# VPS13C Vacuolar protein sorting 13 homolog C in Chlorocebus sabaeus [A0A0D9RI63]

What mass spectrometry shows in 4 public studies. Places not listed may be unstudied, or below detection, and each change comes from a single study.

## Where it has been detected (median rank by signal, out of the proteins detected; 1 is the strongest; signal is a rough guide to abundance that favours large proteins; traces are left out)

Vero E6 cells (Chlorocebus sabaeus with Severe acute respiratory syndrome coronavirus 2); no. 1300 of 4400 (3 studies, 830 to 2300)
Vero E6 cells; no. 1800 of 5100 (2 studies, 1400 to 2200)
COS-7 cells; no. 3300 of 7900 (1 study)